**Microfilaria Surface-Associated protein (msa-1) in Caenorhabditis elegans [P91844]**

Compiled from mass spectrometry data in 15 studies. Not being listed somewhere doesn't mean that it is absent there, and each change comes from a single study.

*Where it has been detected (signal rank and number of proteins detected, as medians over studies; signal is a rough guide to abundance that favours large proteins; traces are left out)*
dauer larva [no. 290 of 3100 (1 study)]
whole animal [no. 1200 of 3300 (2 studies, 130 to 2300)]
adult worm [no. 960 of 1900 (1 study)]
whole organism [no. 1500 of 4500 (5 studies, 510 to 1900)]
larva [no. 1600 of 3300 (1 study)]
young adult [no. 2700 of 5200 (2 studies, 2000 to 3400)]
whole body [no. 3000 of 5100 (3 studies, 1300 to 3200)]

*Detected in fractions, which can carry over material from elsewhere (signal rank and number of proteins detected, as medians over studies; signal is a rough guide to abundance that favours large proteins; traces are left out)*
whole animal, polysomes [no. 870 of 2900 (1 study)]

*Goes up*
adult day 10 vs adult day 1 — single whole adult Caenorhabditis elegans worms — 3.8-fold (n=10)
adult day 5 vs adult day 1 — single whole adult Caenorhabditis elegans worms — 5.4-fold (n=11)
daf-2(e1370) vs wild type, both at day 15 of adulthood — whole adult C. elegans worms — 4.5-fold (n=4)

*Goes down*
L3 larvae (exiting dauer) vs dauer larvae — whole daf-2(e1370) mutant Caenorhabditis elegans larvae — 37-fold (n=3)
vhl-1(ok161) mutant vs wild type — young adult Caenorhabditis elegans worms — 2.4-fold (n=3)